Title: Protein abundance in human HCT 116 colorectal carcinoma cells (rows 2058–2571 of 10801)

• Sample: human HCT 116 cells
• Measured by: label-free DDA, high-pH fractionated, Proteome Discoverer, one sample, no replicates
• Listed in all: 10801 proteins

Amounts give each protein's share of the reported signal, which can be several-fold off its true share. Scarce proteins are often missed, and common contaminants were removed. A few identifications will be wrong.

• KNL1 [75 ppm]
• DCTN4 [75 ppm]
• JMJD6 [75 ppm]
• HMMR [75 ppm]
• F11R [75 ppm]
• IST1 [75 ppm]
• EPS15 [75 ppm]
• IDH3G [75 ppm]
• NUCB2 [75 ppm]
• ALDH1A1 [75 ppm]
• SNRPB2 [75 ppm]
• CDC40 [75 ppm]
• PIK3R4 [75 ppm]
• NUP88 [75 ppm]
• TOP2B [75 ppm]
• OSBPL8 [75 ppm]
• WDR18 [75 ppm]
• LSM3 [74 ppm]
• BAG5 [74 ppm]
• EXOC2 [74 ppm]
• ILVBL [74 ppm]
• IQGAP3 [74 ppm]
• PSMD9 [74 ppm]
• SEPTIN10 [74 ppm]
• SGPL1 [74 ppm]
• CD151 [74 ppm]
• DHX29 [74 ppm]
• PBDC1 [74 ppm]
• RPIA [74 ppm]
• NOL7 [74 ppm]
• PFN2 [74 ppm]
• PPIL1 [74 ppm]
• EHMT2 [73 ppm]
• CIP2A [73 ppm]
• MMUT [73 ppm]
• CUL5 [73 ppm]
• EXOSC8 [73 ppm]
• POLR3A [73 ppm]
• FOXK1 [73 ppm]
• MALT1 [73 ppm]
• CRK [73 ppm]
• POLA2 [73 ppm]
• TRA2A [73 ppm]
• NSDHL [73 ppm]
• ASH2L [73 ppm]
• NIP7 [73 ppm]
• UTP6 [73 ppm]
• ARHGAP5 [73 ppm]
• LRRC40 [73 ppm]
• KDM2A [73 ppm]
• SLC27A4 [73 ppm]
• AKAP8L [73 ppm]
• GAN [73 ppm]
• VAPB [73 ppm]
• FAM98A [73 ppm]
• PCBD1 [73 ppm]
• TXLNG [72 ppm]
• GMPR2 [72 ppm]
• CCNT1 [72 ppm]
• FAM50A [72 ppm]
• XRCC4 [72 ppm]
• MYO1E [72 ppm]
• INF2 [72 ppm]
• REPS1 [72 ppm]
• SAFB2 [72 ppm]
• LSM14B [72 ppm]
• SMAP [72 ppm]
• TFB2M [72 ppm]
• MRPS27 [72 ppm]
• MRPL58 [72 ppm]
• PPP4R2 [72 ppm]
• MAP2K2 [72 ppm]
• YTHDF3 [72 ppm]
• DHX38 [72 ppm]
• CEP170 [72 ppm]
• CARMIL1 [72 ppm]
• LEO1 [72 ppm]
• PDXK [72 ppm]
• DHODH [72 ppm]
• XPOT [72 ppm]
• PYCR3 [72 ppm]
• TTF2 [72 ppm]
• NIT2 [71 ppm]
• CC2D1A [71 ppm]
• ARF5 [71 ppm]
• BAZ2A [71 ppm]
• PARD3 [71 ppm]
• DNAJB12 [71 ppm]
• GATAD2B [71 ppm]
• CNOT10 [71 ppm]
• STK10 [71 ppm]
• RPUSD2 [71 ppm]
• TERF2 [71 ppm]
• VPS29 [71 ppm]
• TLCD4 [71 ppm]
• LANCL1 [71 ppm]
• STRN4 [71 ppm]
• TRIOBP [70 ppm]
• TIMM21 [70 ppm]
• GNA13 [70 ppm]
• DIAPH2 [70 ppm]
• PALS2 [70 ppm]
• DDX49 [70 ppm]
• ANK3 [70 ppm]
• FKBP2 [70 ppm]
• TRIM47 [70 ppm]
• FIP1L1 [70 ppm]
• TRIP11 [70 ppm]
• TASOR [70 ppm]
• TANC1 [70 ppm]
• ZCCHC8 [70 ppm]
• GNAS [69 ppm]
• RBM34 [69 ppm]
• COPG2 [69 ppm]
• ARHGAP17 [69 ppm]
• BICD2 [69 ppm]
• DNAJB4 [69 ppm]
• ATP13A1 [69 ppm]
• PITPNA [69 ppm]
• HSPBP1 [69 ppm]
• MACROH2A2 [69 ppm]
• SUCLA2 [69 ppm]
• TM9SF4 [69 ppm]
• TONSL [69 ppm]
• RUFY1 [69 ppm]
• THOC2 [69 ppm]
• EHD2 [69 ppm]
• SNX9 [69 ppm]
• MEMO1 [69 ppm]
• SETD3 [69 ppm]
• CLIP2 [69 ppm]
• ZMYM4 [69 ppm]
• ARIH1 [69 ppm]
• PHF6 [69 ppm]
• RTKN [69 ppm]
• DYNLL2 [69 ppm]
• KIF3B [69 ppm]
• DAD1 [69 ppm]
• SNX6 [69 ppm]
• COG4 [68 ppm]
• TRIP13 [68 ppm]
• MCCC2 [68 ppm]
• PRKAR2A [68 ppm]
• MRPS28 [68 ppm]
• BCAT2 [68 ppm]
• REPIN1 [68 ppm]
• ATAD1 [68 ppm]
• ARHGAP35 [68 ppm]
• PKP2 [68 ppm]
• MRPL16 [68 ppm]
• THOC1 [68 ppm]
• ANKLE2 [68 ppm]
• PRPSAP1 [68 ppm]
• CHAF1B [68 ppm]
• SEPHS1 [68 ppm]
• NIPBL [68 ppm]
• ABHD11 [68 ppm]
• EXOC7 [68 ppm]
• AIF1L [68 ppm]
• SEC61A1 [68 ppm]
• M6PR [68 ppm]
• PPL [68 ppm]
• GNAI3 [68 ppm]
• DPF2 [68 ppm]
• GMPPB [67 ppm]
• SSU72 [67 ppm]
• CTDP1 [67 ppm]
• SAR1A [67 ppm]
• CDK6 [67 ppm]
• NT5E [67 ppm]
• PCYOX1 [67 ppm]
• NEK9 [67 ppm]
• UBXN1 [67 ppm]
• PPIL4 [67 ppm]
• EIF2B3 [67 ppm]
• SEC24D [67 ppm]
• STK24 [67 ppm]
• ADI1 [67 ppm]
• ENO2 [67 ppm]
• CZIB [67 ppm]
• FLAD1 [67 ppm]
• CUL4A [67 ppm]
• PIK3C2A [66 ppm]
• UBXN7 [66 ppm]
• EFHD2 [66 ppm]
• TMEM183A [66 ppm]
• EIF2B2 [66 ppm]
• LLPH [66 ppm]
• PRKAA1 [66 ppm]
• NUP62 [66 ppm]
• ELP2 [66 ppm]
• SLC25A22 [66 ppm]
• HSPB8 [66 ppm]
• PIH1D1 [66 ppm]
• HCCS [66 ppm]
• TMEM109 [66 ppm]
• ERLIN1 [66 ppm]
• RBM42 [66 ppm]
• EXOSC7 [66 ppm]
• HM13 [66 ppm]
• MRPL17 [66 ppm]
• RAD18 [66 ppm]
• SEC24B [66 ppm]
• EHBP1L1 [66 ppm]
• NAPRT [66 ppm]
• WDR55 [66 ppm]
• HERC4 [66 ppm]
• MRPL43 [66 ppm]
• SMTN [65 ppm]
• NDUFB9 [65 ppm]
• MRPL9 [65 ppm]
• DHX33 [65 ppm]
• HGH1 [65 ppm]
• CAMSAP1 [65 ppm]
• FECH [65 ppm]
• METTL13 [65 ppm]
• ENDOD1 [65 ppm]
• CBR1 [65 ppm]
• WDR70 [65 ppm]
• POFUT1 [65 ppm]
• DENND11 [65 ppm]
• HEXIM1 [65 ppm]
• OXA1L [65 ppm]
• THNSL1 [65 ppm]
• SPECC1L [64 ppm]
• TMA16 [64 ppm]
• ARL6IP1 [64 ppm]
• DDAH1 [64 ppm]
• PRPSAP2 [64 ppm]
• FAR1 [64 ppm]
• PPCS [64 ppm]
• IRF2BP2 [64 ppm]
• SORBS3 [64 ppm]
• ORC1 [64 ppm]
• MYCBP [64 ppm]
• CNOT9 [64 ppm]
• TACC1 [64 ppm]
• MGME1 [64 ppm]
• PKN1 [64 ppm]
• LYPLA2 [64 ppm]
• ARF6 [64 ppm]
• GLUL [64 ppm]
• AP1M2 [64 ppm]
• DHPS [64 ppm]
• PCID2 [64 ppm]
• ECT2 [64 ppm]
• SPTLC2 [63 ppm]
• ATRX [63 ppm]
• FYCO1 [63 ppm]
• RGS10 [63 ppm]
• MED1 [63 ppm]
• LAS1L [63 ppm]
• CNOT3 [63 ppm]
• KANK2 [63 ppm]
• MFAP1 [63 ppm]
• RPS6KA3 [63 ppm]
• SYPL1 [63 ppm]
• SCAF11 [63 ppm]
• EML3 [63 ppm]
• CLASP2 [63 ppm]
• ACOX1 [63 ppm]
• NCOA5 [63 ppm]
• ATP6V1D [63 ppm]
• CCNA2 [63 ppm]
• AATF [63 ppm]
• FKBP10 [63 ppm]
• EEFSEC [63 ppm]
• USP8 [63 ppm]
• MAK16 [63 ppm]
• NOM1 [63 ppm]
• ACAA1 [63 ppm]
• NT5C [62 ppm]
• SFSWAP [62 ppm]
• MAP4K5 [62 ppm]
• NUDT19 [62 ppm]
• PSPH [62 ppm]
• HAUS6 [62 ppm]
• ABCC1 [62 ppm]
• TCAF1 [62 ppm]
• TMEM33 [62 ppm]
• VIRMA [62 ppm]
• SNRPC [62 ppm]
• CHEK1 [62 ppm]
• MESD [62 ppm]
• DIABLO [62 ppm]
• SLC1A5 [62 ppm]
• DHRS7 [62 ppm]
• COX6A1 [62 ppm]
• SRSF10 [62 ppm]
• SQOR [62 ppm]
• DHX57 [62 ppm]
• TBC1D9B [62 ppm]
• NUP37 [62 ppm]
• EDC3 [62 ppm]
• RETSAT [62 ppm]
• ASS1 [62 ppm]
• PDPR [61 ppm]
• IGBP1 [61 ppm]
• UQCRQ [61 ppm]
• LAMB1 [61 ppm]
• PPHLN1 [61 ppm]
• GOLGA2 [61 ppm]
• RPA3 [61 ppm]
• OGFR [61 ppm]
• MRPS18A [61 ppm]
• GNA12 [61 ppm]
• RPS6KA4 [61 ppm]
• EIF2B5 [61 ppm]
• SEC24A [61 ppm]
• MCAT [61 ppm]
• ELOA [61 ppm]
• EXOC5 [61 ppm]
• SCYL2 [61 ppm]
• FOXK2 [61 ppm]
• PPP1R13L [61 ppm]
• SUN2 [61 ppm]
• PWP1 [61 ppm]
• UBFD1 [61 ppm]
• NIPSNAP2 [61 ppm]
• ACBD3 [61 ppm]
• MYDGF [60 ppm]
• KEAP1 [60 ppm]
• PNO1 [60 ppm]
• EIF4G3 [60 ppm]
• AFG2B [60 ppm]
• WDR11 [60 ppm]
• INTS3 [60 ppm]
• GCFC2 [60 ppm]
• CIT [60 ppm]
• CDK5RAP2 [60 ppm]
• YAP1 [60 ppm]
• AGPAT5 [60 ppm]
• LAMC1 [60 ppm]
• STAMBP [60 ppm]
• HOOK1 [60 ppm]
• ECI2 [60 ppm]
• SNRPE [60 ppm]
• COX7A2 [60 ppm]
• ORC4 [60 ppm]
• CNPY3 [60 ppm]
• QSER1 [60 ppm]
• ATRIP [60 ppm]
• HIRA [60 ppm]
• DRG2 [60 ppm]
• ARMC6 [60 ppm]
• MRPS35 [60 ppm]
• CASK [60 ppm]
• LIMS1 [59 ppm]
• LSM6 [59 ppm]
• ATP5ME [59 ppm]
• UTP11 [59 ppm]
• MTPAP [59 ppm]
• DDX50 [59 ppm]
• PTRH2 [59 ppm]
• ORC3 [59 ppm]
• PFDN6 [59 ppm]
• FHOD1 [59 ppm]
• NTMT1 [59 ppm]
• NELFCD [59 ppm]
• CERS2 [59 ppm]
• YARS2 [59 ppm]
• NDUFB10 [59 ppm]
• ZNRD2 [59 ppm]
• URB2 [59 ppm]
• CACTIN [59 ppm]
• DCUN1D1 [59 ppm]
• FNDC3A [59 ppm]
• SMN1 [59 ppm]
• NELFE [59 ppm]
• KIF1B [59 ppm]
• TRMT6 [59 ppm]
• PRC1 [59 ppm]
• CPSF4 [59 ppm]
• GINS4 [58 ppm]
• SAMHD1 [58 ppm]
• NUP58 [58 ppm]
• CHUK [58 ppm]
• INCENP [58 ppm]
• FAM162A [58 ppm]
• PPP2R1B [58 ppm]
• MVD [58 ppm]
• LSM2 [58 ppm]
• MAP2K4 [58 ppm]
• AASDHPPT [58 ppm]
• NT5C2 [58 ppm]
• DCUN1D5 [58 ppm]
• CYP51A1 [58 ppm]
• TUBB3 [58 ppm]
• EEF1E1 [58 ppm]
• ITCH [58 ppm]
• CBL [58 ppm]
• PHIP [58 ppm]
• CPT2 [58 ppm]
• SPOUT1 [57 ppm]
• SLMAP [57 ppm]
• THADA [57 ppm]
• AKAP1 [57 ppm]
• CDC42BPA [57 ppm]
• LLGL1 [57 ppm]
• ADPGK [57 ppm]
• RABEPK [57 ppm]
• SMG8 [57 ppm]
• CAPN7 [57 ppm]
• RNF114 [57 ppm]
• IVD [57 ppm]
• NHP2 [57 ppm]
• ARAP1 [57 ppm]
• NFIC [57 ppm]
• REXO2 [57 ppm]
• YTHDC2 [57 ppm]
• NDUFC2 [57 ppm]
• NDUFB4 [57 ppm]
• SSR1 [57 ppm]
• EZH2 [57 ppm]
• ADD1 [57 ppm]
• IPO11 [57 ppm]
• TAF6 [57 ppm]
• FAM76A [57 ppm]
• SACS [57 ppm]
• SEC63 [57 ppm]
• WDR44 [57 ppm]
• KIAA2013 [57 ppm]
• PPP2CA [57 ppm]
• DGCR8 [56 ppm]
• BCAR1 [56 ppm]
• USP1 [56 ppm]
• TM9SF3 [56 ppm]
• GBA1 [56 ppm]
• MRPS24 [56 ppm]
• POLR2G [56 ppm]
• PHLDB2 [56 ppm]
• PELO [56 ppm]
• RANBP9 [56 ppm]
• NDC1 [56 ppm]
• GNPNAT1 [56 ppm]
• ADAM9 [56 ppm]
• SHCBP1 [56 ppm]
• KIF14 [56 ppm]
• MGA [56 ppm]
• UCK2 [56 ppm]
• SLC25A10 [56 ppm]
• PPP2R5E [56 ppm]
• PDPK1 [56 ppm]
• CTU2 [56 ppm]
• PLCG2 [56 ppm]
• TPM2 [56 ppm]
• STAM [56 ppm]
• KIF20B [55 ppm]
• INTS11 [55 ppm]
• ERLIN2 [55 ppm]
• VPS45 [55 ppm]
• PAWR [55 ppm]
• NCAPD3 [55 ppm]
• GNAI1 [55 ppm]
• ATP5PF [55 ppm]
• CCDC51 [55 ppm]
• MBOAT7 [55 ppm]
• PMM2 [55 ppm]
• GYG1 [55 ppm]
• MAP4K4 [55 ppm]
• TRAF3IP2 [55 ppm]
• PSMG1 [55 ppm]
• MT-ATP8 [55 ppm]
• NXN [55 ppm]
• KPNA6 [55 ppm]
• LPP [55 ppm]
• ZNF512 [55 ppm]
• ZNF598 [55 ppm]
• TOPBP1 [55 ppm]
• CWC27 [55 ppm]
• PRRC2B [55 ppm]
• DCK [55 ppm]
• WDR81 [55 ppm]
• PLBD2 [55 ppm]
• CHD1L [55 ppm]
• IVNS1ABP [55 ppm]
• CMTR1 [55 ppm]
• MRPL40 [55 ppm]
• PRKCD [55 ppm]
• ALKBH5 [55 ppm]
• RBM6 [54 ppm]
• EMC2 [54 ppm]
• PDHX [54 ppm]
• TUBGCP3 [54 ppm]
• MYO1D [54 ppm]
• PUM2 [54 ppm]
• ARHGEF16 [54 ppm]
• MAP1S [54 ppm]
• PI4K2A [54 ppm]
• MYO5A [54 ppm]
• CHTF18 [54 ppm]
• PIP4K2C [54 ppm]
• GGH [54 ppm]
• RPTOR [54 ppm]
• NDUFA12 [54 ppm]
• FKBP8 [54 ppm]
• ISG15 [54 ppm]
• PITHD1 [54 ppm]
• ASL [54 ppm]
• MAP1B [53 ppm]
• ANKRD28 [53 ppm]
• TRMT2A [53 ppm]
• ZC3H4 [53 ppm]
• ATR [53 ppm]
• HMOX1 [53 ppm]
• TRIR [53 ppm]
• AK1 [53 ppm]
• MRI1 [53 ppm]
• TRAPPC1 [53 ppm]
• RPS6KB1 [53 ppm]
• GOPC [53 ppm]
• EARS2 [53 ppm]
• TRAPPC3 [53 ppm]
• EIF2AK4 [53 ppm]